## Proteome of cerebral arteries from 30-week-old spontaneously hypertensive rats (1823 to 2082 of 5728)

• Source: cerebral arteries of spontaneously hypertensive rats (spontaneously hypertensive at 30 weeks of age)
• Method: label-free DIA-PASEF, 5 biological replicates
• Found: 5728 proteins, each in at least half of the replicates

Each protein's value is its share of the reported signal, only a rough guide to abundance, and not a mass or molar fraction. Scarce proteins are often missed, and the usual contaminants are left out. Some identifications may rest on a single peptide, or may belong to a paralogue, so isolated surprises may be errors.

• Cacybp, Calcyclin-binding protein [Q6AYK6]  100 ppm
• Stk38l  100 ppm
• Apoa1, Apolipoprotein A-I [P04639]  100 ppm
• Fcer2  100 ppm
• Gsta3, Glutathione S-transferase alpha-3 [P04904]  100 ppm
• Trappc11  100 ppm
• Fmnl2  100 ppm
• Aplp2, Amyloid beta precursor like protein 2 [P15943]  100 ppm
• Abr, Active breakpoint cluster region-related protein [A0A0G2JTR4]  100 ppm
• Akr1b1, Aldo-keto reductase family 1 member B1 [P07943]  100 ppm
• Auh, Methylglutaconyl-CoA hydratase, mitochondrial [F1LU71]  100 ppm
• Ncln, BOS complex subunit NCLN [Q5XIA1]  100 ppm
• Dcxr, L-xylulose reductase [Q920P0]  99 ppm
• Eif4g1  99 ppm
• Hmgcl, Hydroxymethylglutaryl-CoA lyase, mitochondrial [P97519]  99 ppm
• Adgre5  99 ppm
• Arhgdib  99 ppm
• Ppp5c, Serine/threonine-protein phosphatase 5 [P53042]  99 ppm
• Kcnma1, Calcium-activated potassium channel subunit alpha-1 [Q62976]  99 ppm
• Fdft1, Squalene synthase [Q02769]  99 ppm
• Lmo7  99 ppm
• Sfxn5, Sideroflexin-5 [Q8CFD0]  99 ppm
• Tuba4a, Tubulin alpha-4A chain [Q5XIF6]  99 ppm
• Lactb2, Endoribonuclease LACTB2 [Q561R9]  99 ppm
• Pdlim2, PDZ and LIM domain protein 2 [Q6AYD6]  99 ppm
• Cd40  99 ppm
• Armh3  99 ppm
• Plod3, Multifunctional procollagen lysine hydroxylase and glycosyltransferase LH3 [Q5U367]  99 ppm
• Col4a2  99 ppm
• Ptdss1, Phosphatidylserine synthase 1 [Q5PQL5]  99 ppm
• Ate1  99 ppm
• Ifgga2l1  99 ppm
• Dpp9  99 ppm
• Lsm7  99 ppm
• Adam17, Disintegrin and metalloproteinase domain-containing protein 17 [Q9Z1K9]  98 ppm
• Smc1a, Structural maintenance of chromosomes protein 1A [Q9Z1M9]  98 ppm
• Trabd  98 ppm
• Atp6v1d  98 ppm
• Mblac2  98 ppm
• Pdk2, [Pyruvate dehydrogenase (acetyl-transferring)] kinase isozyme 2, mitochondrial [Q64536]  98 ppm
• Dctn4, Dynactin subunit 4 [Q9QUR2]  98 ppm
• Ttll12  98 ppm
• Cirbp, Cold-inducible RNA-binding protein [P60825]  98 ppm
• Slc7a11  98 ppm
• Exoc8, Exocyst complex component 8 [O54924]  98 ppm
• Rab18, Ras-related protein Rab-18 [Q5EB77]  98 ppm
• Clcc1, Chloride channel CLIC-like protein 1 [Q9WU61]  98 ppm
• Dhrs7  98 ppm
• Isca1, Iron-sulfur cluster assembly 1 homolog, mitochondrial [Q80W96]  98 ppm
• Gstt1, Glutathione S-transferase theta-1 [Q01579]  97 ppm
• Mrpl51  97 ppm
• Nubpl  97 ppm
• Cops7a  97 ppm
• Sf3b1  97 ppm
• Cisd2  97 ppm
• Oxsm  97 ppm
• Cadm2, Cell adhesion molecule 2 [Q1WIM2]  97 ppm
• Cplx2, Complexin-2 [P84087]  97 ppm
• Ptprm  97 ppm
• Septin10, Septin-10 [Q5PQK1]  97 ppm
• Sec11c, Signal peptidase complex catalytic subunit SEC11C [Q9WTR7]  97 ppm
• Tap2, Antigen peptide transporter 2 [P36372]  97 ppm
• Rad23a  96 ppm
• Washc4  96 ppm
• Cyp2t1  96 ppm
• Atp6v1c1, V-type proton ATPase subunit C 1 [Q5FVI6]  96 ppm
• Snx9  96 ppm
• Itpa, Inosine triphosphate pyrophosphatase [D3ZW55]  96 ppm
• Ptpn12  96 ppm
• Pip4k2c, Phosphatidylinositol 5-phosphate 4-kinase type-2 gamma [O88370]  96 ppm
• Gorasp2, Golgi reassembly-stacking protein 2 [Q9R064]  96 ppm
• Ppm1g, Protein phosphatase 1G [F1LNI5]  96 ppm
• Emc2, ER membrane protein complex subunit 2 [B0BNG0]  96 ppm
• Cul1  96 ppm
• Ngef, Ephexin-1 [Q5BKC9]  96 ppm
• Rab8a, Ras-related protein Rab-8A [P35280]  96 ppm
• Cdh11  96 ppm
• Slc25a22, Mitochondrial glutamate carrier 1 [A0A0G2K5L2]  96 ppm
• Apoo  96 ppm
• Skic2  96 ppm
• Tomm22, Mitochondrial import receptor subunit TOM22 homolog [Q75Q41]  95 ppm
• Smarcc2  95 ppm
• Stoml2, Stomatin-like protein 2, mitochondrial [Q4FZT0]  95 ppm
• Spg7, Mitochondrial inner membrane m-AAA protease component paraplegin [Q7TT47]  95 ppm
• Sumo1, Small ubiquitin-related modifier 1 [Q5I0H3]  95 ppm
• Sult1a1, Sulfotransferase 1A1 [P17988]  95 ppm
• Mtco1  95 ppm
• Vps13c  95 ppm
• Dhx30, ATP-dependent RNA helicase DHX30 [Q5BJS0]  95 ppm
• Fabp5, Fatty acid-binding protein 5 [P55053]  95 ppm
• Myh10, Myosin-10 [Q9JLT0]  95 ppm
• Ranbp2  94 ppm
• Lamb1  94 ppm
• Sf3b2  94 ppm
• Txnrd2, Thioredoxin reductase 2, mitochondrial [Q9Z0J5]  94 ppm
• Gpc4  94 ppm
• Tbcd  94 ppm
• Gsta4, Glutathione S-transferase alpha-4 [P14942]  94 ppm
• Upf1  94 ppm
• Eif5b, Eukaryotic translation initiation factor 5B [B2GUV7]  94 ppm
• Nme1, Nucleoside diphosphate kinase A [Q05982]  94 ppm
• Cd34  94 ppm
• Extl3  94 ppm
• Tgfbr1, TGF-beta receptor type-1 [P80204]  94 ppm
• Macf1, Microtubule-actin cross-linking factor 1 [D3ZHV2]  93 ppm
• Svil  93 ppm
• Nceh1, Neutral cholesterol ester hydrolase 1 [B2GV54]  93 ppm
• Skp1, S-phase kinase-associated protein 1 [Q6PEC4]  93 ppm
• Tmtc4  93 ppm
• Acp1, Low molecular weight phosphotyrosine protein phosphatase [P41498]  93 ppm
• Swap70  93 ppm
• Slc6a2  93 ppm
• Syncrip, Heterogeneous nuclear ribonucleoprotein Q [Q7TP47]  93 ppm
• Ppp3cc  93 ppm
• Dock5  93 ppm
• Sf1  93 ppm
• Psmb10, Proteasome subunit beta type-10 [Q4KM35]  92 ppm
• Lhfpl6, LHFPL tetraspan subfamily member 6 protein [Q5BJS2]  92 ppm
• Lsm8  92 ppm
• Mrgprh, Mas-related G-protein coupled receptor member H [Q7TN38]  92 ppm
• Hook3  92 ppm
• Slc6a1, Sodium- and chloride-dependent GABA transporter 1 [P23978]  92 ppm
• Krt18, Keratin, type I cytoskeletal 18 [Q5BJY9]  92 ppm
• Apoc1, Apolipoprotein C-I [P19939]  92 ppm
• Adk, Adenosine kinase [Q64640]  92 ppm
• RGD1563861  92 ppm
• P4ha2  92 ppm
• Nagk, N-acetyl-D-glucosamine kinase [P81799]  92 ppm
• App, Amyloid-beta precursor protein [P08592]  92 ppm
• Eogt, EGF domain-specific O-linked N-acetylglucosamine transferase [Q5NDL0]  92 ppm
• Ahcyl2  91 ppm
• Cd93, Complement component C1q receptor [Q9ET61]  91 ppm
• Mog, Myelin-oligodendrocyte glycoprotein [Q63345]  91 ppm
• Nrip2  91 ppm
• Gsta6, Glutathione S-transferase A6 [Q6AXY0]  91 ppm
• Ube2e3  91 ppm
• Itgb5  91 ppm
• Scrib  91 ppm
• Cmbl, Carboxymethylenebutenolidase homolog [Q7TP52]  91 ppm
• Galk1  91 ppm
• Ermp1, Endoplasmic reticulum metallopeptidase 1 [Q6UPR8]  91 ppm
• Gpd2, Glycerol-3-phosphate dehydrogenase, mitochondrial [P35571]  91 ppm
• Naca  91 ppm
• Sv2a, Synaptic vesicle glycoprotein 2A [Q02563]  91 ppm
• Mon2  91 ppm
• P3h4, Endoplasmic reticulum protein SC65 [Q64375]  91 ppm
• Pvalb, Parvalbumin alpha [P02625]  90 ppm
• Aldh1b1, Aldehyde dehydrogenase X, mitochondrial [Q66HF8]  90 ppm
• Map1a, Microtubule-associated protein 1A [P34926]  90 ppm
• Wiz  90 ppm
• Map2k2, Dual specificity mitogen-activated protein kinase kinase 2 [P36506]  90 ppm
• Cul5, Cullin-5 [Q9JJ31]  90 ppm
• Actr1b  90 ppm
• Macroh2a1, Core histone macro-H2A.1 [Q02874]  90 ppm
• Kyat1, Kynurenine--oxoglutarate transaminase 1 [Q08415]  90 ppm
• Rai14, Ankycorbin [Q5U312]  90 ppm
• Coro1a, Coronin-1A [Q91ZN1]  90 ppm
• Vps33a, Vacuolar protein sorting-associated protein 33A [Q63615]  90 ppm
• Rdh14  90 ppm
• Pycr3, Pyrroline-5-carboxylate reductase 3 [Q5PQJ6]  90 ppm
• Smim12, Small integral membrane protein 12 [D4ACP2]  90 ppm
• Syne1  90 ppm
• Dnajc3, DnaJ homolog subfamily C member 3 [Q9R0T3]  90 ppm
• Golga2, Golgin subfamily A member 2 [Q62839]  90 ppm
• Twf2  89 ppm
• Ttc38  89 ppm
• Commd2  89 ppm
• Fbn1  89 ppm
• Rad23b, UV excision repair protein RAD23 homolog B [Q4KMA2]  89 ppm
• Ostf1, Osteoclast-stimulating factor 1 [Q6P686]  89 ppm
• Iba57  89 ppm
• Selenot, Thioredoxin reductase-like selenoprotein T [Q1H5H1]  89 ppm
• Nt5e, 5'-nucleotidase [P21588]  89 ppm
• Mtdh, Protein LYRIC [Q9Z1W6]  89 ppm
• Tom1  89 ppm
• Nup62, Nuclear pore glycoprotein p62 [P17955]  89 ppm
• Slc22a8, Organic anion transporter 3 [Q9R1U7]  89 ppm
• Srl  89 ppm
• Gna11, Guanine nucleotide-binding protein subunit alpha-11 [Q9JID2]  89 ppm
• Nmes1, Normal mucosa of esophagus-specific gene 1 protein [Q5RK28]  88 ppm
• Anp32a, Acidic leucine-rich nuclear phosphoprotein 32 family member A [P49911]  88 ppm
• Nap1l4, Nucleosome assembly protein 1-like 4 [Q5U2Z3]  88 ppm
• Rasip1  88 ppm
• Ppp2r5d  88 ppm
• Gabarap, Gamma-aminobutyric acid receptor-associated protein [P60517]  88 ppm
• Uvssa, UV-stimulated scaffold protein A [D3ZND0]  88 ppm
• Rheb, GTP-binding protein Rheb [Q62639]  88 ppm
• Urod, Uroporphyrinogen decarboxylase [P32362]  88 ppm
• Dhodh, Dihydroorotate dehydrogenase (quinone), mitochondrial [Q63707]  88 ppm
• Mapre3, Microtubule-associated protein RP/EB family member 3 [Q5XIT1]  88 ppm
• Metap1  88 ppm
• Eif4a3, Eukaryotic initiation factor 4A-III [Q3B8Q2]  88 ppm
• Cyp51a1, Lanosterol 14-alpha demethylase [Q64654]  88 ppm
• B3glct  88 ppm
• Abcg3l3  88 ppm
• Stab1  88 ppm
• Apeh, Acylamino-acid-releasing enzyme [P13676]  87 ppm
• Vti1a, Vesicle transport through interaction with t-SNAREs homolog 1A [Q9JI51]  87 ppm
• Epb41l3  87 ppm
• Arhgef2, Rho guanine nucleotide exchange factor 2 [Q5FVC2]  87 ppm
• Bpnt1, 3'(2'),5'-bisphosphate nucleotidase 1 [Q9Z1N4]  87 ppm
• Acad8  87 ppm
• Ap1b1, AP-1 complex subunit beta-1 [P52303]  87 ppm
• Acy3, N-acyl-aromatic-L-amino acid amidohydrolase (carboxylate-forming) [Q5M876]  87 ppm
• Pam16  87 ppm
• Cd2ap, CD2-associated protein [F1LRS8]  87 ppm
• Ubap2l  87 ppm
• D2hgdh, D-2-hydroxyglutarate dehydrogenase, mitochondrial [P84850]  87 ppm
• Vip, VIP peptides [P01283]  87 ppm
• Plscr4  87 ppm
• B3gnt2  87 ppm
• Abhd10, Palmitoyl-protein thioesterase ABHD10, mitochondrial [Q5I0K5]  87 ppm
• Farp1, FERM, ARHGEF and pleckstrin domain-containing protein 1 [F1LYQ8]  87 ppm
• Tusc3  87 ppm
• Vps26b  86 ppm
• Gpc6  86 ppm
• Ap3b1  86 ppm
• Bin1, Myc box-dependent-interacting protein 1 [O08839]  86 ppm
• Mfn2, Mitofusin-2 [Q8R500]  86 ppm
• Sco1  86 ppm
• Psmf1, Proteasome inhibitor PI31 subunit [Q5XIU5]  86 ppm
• Spart  86 ppm
• P2rx4, P2X purinoceptor 4 [P51577]  86 ppm
• Pgm2l1  86 ppm
• Eci2, Enoyl-CoA delta isomerase 2 [Q5XIC0]  86 ppm
• Mrps9  86 ppm
• Dock7  86 ppm
• Adipoq  86 ppm
• Sord, Sorbitol dehydrogenase [P27867]  86 ppm
• Pecr, Peroxisomal trans-2-enoyl-CoA reductase [Q9WVK3]  86 ppm
• Gpd1l1  86 ppm
• Crim1  86 ppm
• Rrad, GTP-binding protein RAD [P55043]  86 ppm
• Emc8, ER membrane protein complex subunit 8 [Q5FVL2]  85 ppm
• Kcnab1, Voltage-gated potassium channel subunit beta-1 [P63144]  85 ppm
• Rnd3, Rho-related GTP-binding protein RhoE [Q6SA80]  85 ppm
• Cdc42bpb, Serine/threonine-protein kinase MRCK beta [Q7TT49]  85 ppm
• Nae1, NEDD8-activating enzyme E1 regulatory subunit [Q9Z1A5]  85 ppm
• Ppp3ca, Protein phosphatase 3 catalytic subunit alpha [P63329]  85 ppm
• Hscb  85 ppm
• Macrod1, ADP-ribose glycohydrolase MACROD1 [Q8K4G6]  85 ppm
• Pdhx  85 ppm
• Txn2, Thioredoxin, mitochondrial [P97615]  85 ppm
• Acyp1  85 ppm
• Srp68  85 ppm
• Atad3  85 ppm
• Naa15  85 ppm
• Uchl3, Ubiquitin carboxyl-terminal hydrolase isozyme L3 [Q91Y78]  85 ppm
• Magt1, Dolichyl-diphosphooligosaccharide--protein glycosyltransferase subunit MAGT1 [O35777]  85 ppm
• Prrc1, Protein PRRC1 [Q3T1I4]  85 ppm
• Agpat4, 1-acyl-sn-glycerol-3-phosphate acyltransferase delta [Q924S1]  85 ppm
• Diaph1, Protein diaphanous homolog 1 [F1M775]  85 ppm
• Mrps15, Small ribosomal subunit protein uS15m [Q5XI37]  84 ppm
• Cbx1  84 ppm
• Ndufb4  84 ppm
• Luc7l  84 ppm
• Rapgef3, Rap guanine nucleotide exchange factor 3 [Q9Z1C8]  84 ppm
• ENSRNOG00000068286  84 ppm
• Nup54, Nuclear pore complex protein Nup54 [P70582]  84 ppm
• Klc2  84 ppm